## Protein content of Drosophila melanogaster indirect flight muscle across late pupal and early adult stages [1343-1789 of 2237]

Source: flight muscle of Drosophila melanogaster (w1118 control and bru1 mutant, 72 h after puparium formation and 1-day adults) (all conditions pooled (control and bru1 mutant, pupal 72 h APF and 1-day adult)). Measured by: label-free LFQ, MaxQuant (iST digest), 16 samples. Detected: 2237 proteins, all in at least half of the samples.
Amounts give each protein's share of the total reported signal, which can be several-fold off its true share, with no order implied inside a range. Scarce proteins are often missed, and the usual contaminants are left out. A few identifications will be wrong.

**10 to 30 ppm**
13506 FI23916p1
Acbp1 Acyl-CoA binding protein 1, isoform A
Acox57D-d Acyl-coenzyme A oxidase
Acsf2 Medium-chain acyl-CoA ligase ACSF2, mitochondrial
Adi1 Acireductone dioxygenase
Adk3 Adenosine kinase
Adss Adenylosuccinate synthetase
AIMP3 AaRS-interacting multifunctional protein 3
AK-3 Arginine kinase
AlaRS-m Alanine--tRNA ligase, mitochondrial
ALiX ALG-2 interacting protein X
anon-35F/36A NIF3-like protein 1
anon-WO0118547.367 3-oxoacyl-[acyl-carrier-protein] synthase
anon-WO0118547.398 LD45254p
anon-WO0172774.138 GM09977p
AnxB10 Annexin B10
AP-2mu Adaptor protein complex 2, mu subunit, isoform A
Apoltp Apolipoprotein lipid transfer particle
Ar4 LD24696p
arg Arginase
Arl8 ADP-ribosylation factor-like protein 8
Arp3 Actin-related protein 3
Arpc5 Actin-related protein 2/3 complex subunit 5
AsnRS-m Asparagine--tRNA ligase
Atg8a Autophagy-related 8a, isoform A
ATPsynbetaL ATP synthase subunit beta
ATPW ATP synthase subunit s, mitochondrial
baf Barrier-to-autointegration factor
Bbd Uncharacterized protein, isoform A
BcDNA:GH02439 Uncharacterized protein, isoform H
BcDNA:RE26528 RE26528p
BcDNA:RH09070 RH09070p
bez GH19047p
bgm Very long-chain-fatty-acid--CoA ligase bubblegum
Bhmt Betaine-homocysteine S-methyltransferase
boca LDLR chaperone boca
Brr2 U5 small nuclear ribonucleoprotein 200 kDa helicase
bur Glutamine amidotransferase
c12.2 C12.2, isoform A
c62E-15 Purine nucleoside phosphorylase
Ca-alpha1D Voltage-dependent calcium channel type D subunit alpha-1
Ca-Ma2d Ca[2+] channel Muscle-specific alpha2/delta subunit, isoform A
CaMKI Calcium/calmodulin dependent protein kinase I
Ccp84Ae Ccp84Ae
Cdc37 Hsp90 co-chaperone Cdc37
CG10417 Probable protein phosphatase CG10417
CG13504 Cuticle protein 16.5-like
CG13601 Putative OPA3-like protein CG13603
CG14100 rRNA methyltransferase 3, mitochondrial
CG1598 ATPase ASNA1 homolog
CG30022;CG30023 Persulfide dioxygenase ETHE1, mitochondrial
CG31145 Extracellular serine/threonine protein CG31145
CG31879 LD45607p
CG3884 RE21371p
CG4968 Ubiquitin thioesterase otubain-like
CG5134 Uncharacterized protein, isoform A
CG5721 Armadillo repeat-containing protein 6 homolog
CG6239 Uncharacterized protein, isoform G
CG7090 FI06485p
CG7483 Eukaryotic initiation factor 4A-III
CG7611 WD repeat-containing protein 26 homolog
CG7860 Probable isoaspartyl peptidase/L-asparaginase CG7860
CG8154 Uncharacterized protein, isoform M
CG8858 Proteasome-associated protein ECM29 homolog
CG9216 GH03748p2
CG9393 Metaxin-1 homolog
CG9798 Elongation of very long chain fatty acids protein
CkIalpha Casein kinase I isoform alpha
Clic Chloride intracellular channel Clic
clt Cricklet
CNPYb Canopy b
Cont Contactin
Coq4 Ubiquinone biosynthesis protein COQ4 homolog, mitochondrial
cpb F-actin-capping protein subunit beta
Cpr100A Cuticular protein 100A
Cpr47Ea Cuticular protein 47Ea
Cpr66D Cuticular protein 66D
Cpr72Ea Cuticular protein 72Ea
Cpr76Bd Cuticular protein 76Bd, isoform B
crq Protein croquemort
Cse1 Exportin-2
CSN4 COP9 signalosome complex subunit 4
CSN5 COP9 signalosome complex subunit 5
Csp DnaJ homolog subfamily C member 5 homolog
CT10168 GH05102p
CT19169 GH09241p
CtBP C-terminal-binding protein
Cyp12e1 Probable cytochrome P450 12e1, mitochondrial
Cyp309a1 Probable cytochrome P450 309a1
Cyp310a1 Probable cytochrome P450 310a1
Cyp4s3 Probable cytochrome P450 4s3
Cyp6a23 Probable cytochrome P450 6a23
Cyp9c1 Cytochrome P450 9c1
Cyp9f2 Probable cytochrome P450 9f2
CysRS Cysteine--tRNA ligase, cytoplasmic
Dap160 Dynamin associated protein 160, isoform H
Dbp21E2 RNA helicase
DCTN1-p150 Dynactin subunit 1
Ddrgk1 DDRGK domain-containing protein 1
DENR Density-regulated protein homolog
Desat1 Desaturase 1, isoform A
Dic1 BcDNA.GH02431
Dip-C Dipeptidase C, isoform A
Dlc90F Dynein light chain Tctex-type
Dlic Dynein light intermediate chain
Dmel\CG10098 LD30995p
Dmel\CG11309 GH24315p
Dmel\CG11562 GEO07775p1
Dmel\CG11786 Uncharacterized protein
Dmel\CG11790 GH08893p
Dmel\CG11857 Protein RER1
Dmel\CG12171 RE01652p
Dmel\CG12279 Sulfurtransferase
Dmel\CG13026 Uncharacterized protein, isoform B
Dmel\CG13044 LP19160p
Dmel\CG13048 Uncharacterized protein, isoform A
Dmel\CG1309 GH07444p
Dmel\CG13458 GH20023p
Dmel\CG13795 FI17140p1
Dmel\CG13907 GH22266p
Dmel\CG13962 Uncharacterized protein, isoform A
Dmel\CG14130 IP06473p
Dmel\CG14630 Gamma-butyrobetaine dioxygenase
Dmel\CG14752 MIP13653p
Dmel\CG14770 GEO13396p1
Dmel\CG15211 RE01453p
Dmel\CG1532 Glyoxalase domain-containing protein 4
Dmel\CG15369 GEO12084p1
Dmel\CG15653 FI16623p1
Dmel\CG15717 CG15717-PA
Dmel\CG1637 Purple acid phosphatase
Dmel\CG16787 FI07217p
Dmel\CG1703 ATP-binding cassette sub-family F member 1
Dmel\CG17121 RH48101p
Dmel\CG17127 Uncharacterized protein, isoform A
Dmel\CG18294 GEO07833p1
Dmel\CG18528 RE57978p
Dmel\CG2059 sn-1-specific diacylglycerol lipase ABHD11
Dmel\CG3108 LP17541p
Dmel\CG31195 MIP05539p
Dmel\CG3226 Calcyclin-binding protein
Dmel\CG34117 Protein FMC1 homolog
Dmel\CG3420 RE40412p
Dmel\CG34228 HDC05827
Dmel\CG3702 LP05054p
Dmel\CG3803 RE54691p
Dmel\CG4115 LD12305p
Dmel\CG42307 GH15104p1
Dmel\CG4335 Epsilon-trimethyllysine 2-oxoglutarate dioxygenase
Dmel\CG4390 S-formylglutathione hydrolase
Dmel\CG4702 Uncharacterized protein, isoform B
Dmel\CG4752 FI03324p
Dmel\CG4908 BCS1-like protein
Dmel\CG5112 LD38433p
Dmel\CG5131 Mitochondrial inner membrane protease ATP23
Dmel\CG5376 Uncharacterized protein
Dmel\CG5597 GH04238p
Dmel\CG5854 LD23561p
Dmel\CG6055 RE43931p
Dmel\CG6310 AT03632p
Dmel\CG6356 FI05810p
Dmel\CG6567 palmitoyl-protein hydrolase
Dmel\CG6726 N-acyl-aliphatic-L-amino acid amidohydrolase
Dmel\CG6878 Protein MGR2 homolog
Dmel\CG7227 GH07959p
Dmel\CG7523 Transmembrane protein 192
Dmel\CG7966 Methanethiol oxidase
Dmel\CG8003 LD35289p
Dmel\CG8132 omega-amidase
Dmel\CG8199 2-oxoisovalerate dehydrogenase subunit alpha
Dmel\CG8547 Uncharacterized protein, isoform C
Dmel\CG8665 10-formyltetrahydrofolate dehydrogenase
Dmel\CG8768 GH17516p
Dmel\CG8963 Poly(A) binding protein interacting protein 1, isoform E
Dmel\CG9391 Inositol-1-monophosphatase
Dmel\CG9527 Acyl-coenzyme A oxidase
DmRH5 RNA helicase
dod Putative peptidyl-prolyl cis-trans isomerase dodo
Dpm1 Dolichol-phosphate mannosyltransferase subunit 1
Drat CG1600-PA
E3CTP7 Epidermal growth factor receptor pathway substrate clone 15, isoform D
EbpIII Ejaculatory bulb-specific protein 3
eff Ubiquitin-conjugating enzyme E2-17 kDa
EG:103E12.2 GH18858p
EG:171D11.2 LD18126p
EG:BACR7A4.14 EG:BACR7A4.14 protein
eIF1A Eukaryotic translation initiation factor 4C
eIF2Bdelta Eukaryotic translation initiation factor 2B subunit delta, isoform B
eIF2Bgamma Eukaryotic translation initiation factor 2B subunit gamma
eIF5 Eukaryotic translation initiation factor 5
EloB Elongin B
Ent2 Equilibrative nucleoside transporter 2, isoform A
exu Maternal protein exuperantia
Fas3 Fasciclin-3
Fatp1 Fatty acid transport protein 1, isoform A
Fdx1 Adrenodoxin-like protein 1, mitochondrial
Fdx2 Adrenodoxin-like protein 2, mitochondrial
fh Frataxin homolog, mitochondrial
fiz Fezzik, isoform A
for cGMP-dependent protein kinase, isozyme 2 forms cD4/T1/T3A/T3B
fray Non-specific serine/threonine protein kinase
frj Membrane-bound acylglycerophosphatidylinositol O-acyltransferase frj
Frq2 Frequenin-2
G6pd Glucose-6-phosphate 1-dehydrogenase
Galphaq G protein alpha q subunit
Galphas G protein alpha s subunit
Gar1 H/ACA ribonucleoprotein complex subunit 1
GatA Glutamyl-tRNA(Gln) amidotransferase subunit A, mitochondrial
Ggamma30A Guanine nucleotide-binding protein subunit gamma-e
gish Gilgamesh, isoform P
glo AT27789p
Glo1 Glyoxalase I
GluRS-m Glutamyl-tRNA synthetase
Gnpda Glucosamine-6-phosphate deaminase
Gp210 Nuclear pore membrane glycoprotein 210
Gs1l GS1-like, isoform B
GstD3 Inactive glutathione S-transferase D3
GstD7 Glutathione S-transferase D7
GstE9 Glutathione S transferase E9
GstT3 Glutathione S transferase T3, isoform A
Had2 Beta hydroxy acid dehydrogenase 2
HDAC6 Histone deacetylase 6, isoform E
HemK1 HemK methyltransferase 1, isoform A
Hex-A Phosphotransferase
Hmgs 3-hydroxy-3-methylglutaryl coenzyme A synthase
Hou Houki
how Protein held out wings
hzg Phosphatase Herzog
ics Icarus, isoform A
Idi Isopentenyl-diphosphate Delta-isomerase
Ifrd1 Interferon-related developmental regulator 1
Ilk Integrin linked kinase, isoform A
Imp IGF-II mRNA-binding protein, isoform K
ImpE2 20-hydroxyecdysone protein
Irp-1A Citrate hydro-lyase
IscU Iron-sulfur cluster assembly enzyme IscU
Jabba Jabba, isoform B
jagn Protein jagunal
Jheh3 Epoxide hydrolase
Jupiter Microtubule-associated protein Jupiter
kl-5 Male fertility factor kl5
Klc Kinesin light chain
kst Karst, isoform A
kuk Kugelkern, isoform A
l(1)G0289 LD40707p
l(2)10685 NOL1/NOP2/Sun domain family member 4
l(2)SH0542 IP20706p
lap Phosphatidylinositol-binding clathrin assembly protein LAP
lark RNA-binding protein lark
Las Lipoyl synthase, mitochondrial
Lcp65Ad Cuticle protein LCP65Ad
lectin-28C Lectin type C
LManI Alpha-mannosidase
Lnpk Endoplasmic reticulum junction formation protein lunapark
LRP1 LDL receptor protein 1, isoform G
LUBEL E3 ubiquitin-protein ligase lubel
lva Protein lava lamp
mahe RNA helicase
MAP1B Methionine aminopeptidase
Mbs Myosin binding subunit, isoform Q
Mccc1 GM14617p
Mccc2 Probable methylcrotonoyl-CoA carboxylase beta chain, mitochondrial
MCTS1 Malignant T-cell-amplified sequence 1 homolog
MCU Calcium uniporter protein, mitochondrial
me31B ATP-dependent RNA helicase me31b
Mec2 Mec2
metro Menage a trois, isoform D
MetRS-m Methionine--tRNA ligase, mitochondrial
mey Morpheyus, isoform A
MFS3 Major facilitator superfamily transporter 3
mgl Megalin, isoform A
Mgtor Nucleoprotein TPR
mil AT14585p
MKP-like Dual specificity protein phosphatase
Mo25 Protein Mo25
mRpL14 60S ribosomal protein L23
mRpL22 Large ribosomal subunit protein uL22m
mRpS14 28S ribosomal protein S14, mitochondrial
mRpS21 Mitochondrial ribosomal protein S21, isoform A
mRRF2 Ribosome-releasing factor 2, mitochondrial
msps Protein mini spindles
mt:CoIII Cytochrome c oxidase subunit 3
mt:ND4 NADH-ubiquinone oxidoreductase chain 4
mTTF Transcription termination factor, mitochondrial
Naprt Nicotinate phosphoribosyltransferase
NAT1 NAT1, isoform D
ND-20L NADH dehydrogenase (Ubiquinone) 20 kDa subunit-like, isoform A
Ndg Nidogen
NdufAF1 Complex I intermediate-associated protein 30, mitochondrial
NdufAF3 NADH dehydrogenase [ubiquinone] 1 alpha subcomplex assembly factor 3
Nepl6 LP16634p
nes Lysophospholipid acyltransferase 5
NHP2 H/ACA ribonucleoprotein complex subunit 2
NitFhit Nitrilase and fragile histidine triad fusion protein NitFhit
NLaz Neural lazarillo, isoform A
Nmt Glycylpeptide N-tetradecanoyltransferase
NO66 Bifunctional lysine-specific demethylase and histidyl-hydroxylase NO66
Non2 LD45195p
nop5 Nucleolar protein 58
Nop56 Nucleolar protein 56
Nop60B H/ACA ribonucleoprotein complex subunit 4
Nopp140 LD06749p
Npl4 Nuclear protein localization protein 4 homolog
Nrd1 FI23714p1
Nsf2 Vesicle-fusing ATPase 2
nst Phosphoacetylglucosamine mutase
nSyb Neuronal synaptobrevin
NT5E-2 Ecto-5-nucleotidase 2, isoform A
Ntf-2 NTF2-related export protein
Nup358 E3 SUMO-protein ligase RanBP2
Oadh Probable 2-oxoadipate dehydrogenase complex component E1 homolog
Oatp74D Solute carrier organic anion transporter family member 74D
osi Electron transfer flavoprotein regulatory factor 1 homolog
Osi20 Osiris 20
p18 Late endosomal/lysosomal adaptor and MAPK and MTOR activator 1
p47 NSFL1 cofactor p47
par-1 Non-specific serine/threonine protein kinase
parvin GH23568p
Pcd Pterin-4-alpha-carbinolamine dehydratase
Pdcd4 Programmed cell death protein 4
Pdk [Pyruvate dehydrogenase (acetyl-transferring)] kinase, mitochondrial
Pdss2 Decaprenyl diphosphate synthase subunit 2, isoform A
Pect Phosphoethanolamine cytidylyltransferase, isoform D
Pef GH27120p
Pex19 Peroxin-19
Pfas Phosphoribosylformylglycinamidine synthase
Pfdn5 Probable prefoldin subunit 5
Pfdn6 Probable prefoldin subunit 6
Pgam5 Serine/threonine-protein phosphatase Pgam5, mitochondrial
Pgls Probable 6-phosphogluconolactonase
PGS1 CDP-diacylglycerol--glycerol-3-phosphate 3-phosphatidyltransferase
PH4alphaEFB Procollagen-proline 4-dioxygenase
PhKgamma Phosphorylase kinase
PhLP2 Phosducin-like protein 2
PlexA Plexin A, isoform A
Pmm2 Phosphomannomutase
Ppat-Dpck Bifunctional phosphopantetheine adenylyltransferase - Dephospho-CoA kinase
PpD3 Protein-serine/threonine phosphatase
Ppt1 Palmitoyl-protein thioesterase 1
PRL-1 PRL-1 phosphatase
promL Prominin-like protein
Prosbeta1 Proteasome subunit beta
Prosbeta5 Proteasome subunit beta
Prp19 Pre-mRNA-processing factor 19
Prp8 Pre-mRNA processing factor 8
ps RNA-binding protein Pasilla
psidin Phagocyte signaling-impaired protein
Pss Phosphatidylserine synthase
PTPMT1 Phosphatidylglycerophosphatase and protein-tyrosine phosphatase 1
pzg LD15904p
qkr58E-2 Quaking related 58E-2, isoform A
r Multifunctional protein r
Rab18 GH11193p
Rab32 Rab32, isoform B
Rab35 LD21953p
Rab6 Ras-related protein Rab6
Rab8 LD44762p
Rad23 UV excision repair protein RAD23
Rala Ras-related protein Ral-a
ras Inosine-5'-monophosphate dehydrogenase
Ras64B Ras-like protein 2
Rbp1-like Rbp1-like, isoform B
Rbp9 GH26440p
Rcc1 Regulator of chromosome condensation
ref(2)P Protein ref(2)P
REG LD45860p
rept RuvB-like helicase 2
Rh50 BcDNA.GH03016
Rheb GTP-binding protein Rheb homolog
rl Mitogen-activated protein kinase ERK-A
Rpi Ribose-5-phosphate isomerase
Sac1 Phosphatidylinositol-3-phosphatase SAC1
Sap47 Synapse-associated protein of 47 kDa
Scamp Secretory carrier-associated membrane protein
Sclp FI16115p1
Scot Succinyl-CoA:3-ketoacid-coenzyme A transferase, mitochondrial
Sec13 Protein SEC13 homolog
Sec22 EG:34F3.8 protein
SerRS-m Seryl-tRNA synthetase
Sfxn2 Sideroflexin-2
sgll Pyridoxal 5-phosphate synthase
Sgsh N-sulfoglucosamine sulfohydrolase
shop Sulfite oxidase, mitochondrial
sicily NADH dehydrogenase (ubiquinone) complex I, assembly factor 6 homolog
sloth1 Ubiquinol-cytochrome c reductase complex assembly factor 5
Sms RE15265p
Smyd4-3 SET and MYND domain containing, class 4, member 3
SmydA-1 GH11294p
SmydA-3 SET and MYND domain containing, arthropod-specific, member 3, isoform C
SmydA-6 SET and MYND domain containing, arthropod-specific, member 6
sn Protein singed
Snx1 FI18122p1
Sord1 Sorbitol dehydrogenase
Sord2 Sorbitol dehydrogenase
Sph35 Phenoloxidase-activating factor 2
Spn42Da IP16419p
Spn43Aa Serpin 43Aa
Spn55B SD11922p
Sps1 Inactive selenide, water dikinase-like protein
Src42A Tyrosine-protein kinase Src42A
stac Protein unc-13 homolog 4B
Stim Stromal interaction molecule homolog
Su(var)205 Heterochromatin protein 1
Surf1 SURF1-like protein
Suv3 ATP-dependent RNA helicase SUV3 homolog, mitochondrial
Swim RE01730p
Tango9 LP09696p
Tim14 Mitochondrial import inner membrane translocase subunit TIM14
Timmdc1 Complex I assembly factor TIMMDC1, mitochondrial
Tina-1 Troponin C-akin-1 protein
tko Small ribosomal subunit protein uS12m
Tmem126 Transmembrane protein 126
Tom5 RH17559p
Top2 DNA topoisomerase 2
TORIP LD31235p
Torsin Torsin-like protein
TpnC25D Troponin C at 25D, isoform B
Trp1 Translocation protein SEC62
TrpRS Tryptophanyl-tRNA synthetase
Tsf2 Transferrin 2
Tsp42Ed Tetraspanin
Tsp42Ee Tetraspanin
Tsp42Ep Tetraspanin 42Ep, isoform A
TyrRS-m Tyrosine--tRNA ligase, mitochondrial
Ubc10 Ubiquitin-conjugating enzyme E2-18 kDa
Uck Uridine-cytidine kinase
Ucp4A RH64870p
Ufm1 Ubiquitin-fold modifier 1
Ugt317A1 RE07815p
Urod Uroporphyrinogen decarboxylase
Usp2 Ubiquitin carboxyl-terminal hydrolase Usp2
Usp47 Ubiquitin carboxyl-terminal hydrolase 47
Usp7 Ubiquitin carboxyl-terminal hydrolase 7
Vago Protein Vago
ValRS-m Valyl-tRNA synthetase
Vamp7 Vesicle-associated membrane protein 7
veli Protein lin-7 homolog
Vha36-1 V-type proton ATPase subunit D 1
VhaAC45 V-type proton ATPase subunit S1
VhaM9.7-b V-type proton ATPase subunit
vib MIP08680p
vig2 Vig2, isoform B
Vps29 Vacuolar protein sorting-associated protein 29
Vta1 Vacuolar protein sorting-associated protein VTA1 homolog
waw Translation factor waclaw, mitochondrial
wdb Serine/threonine protein phosphatase 2A regulatory subunit
Yod1 Ubiquitin thioesterase Otu1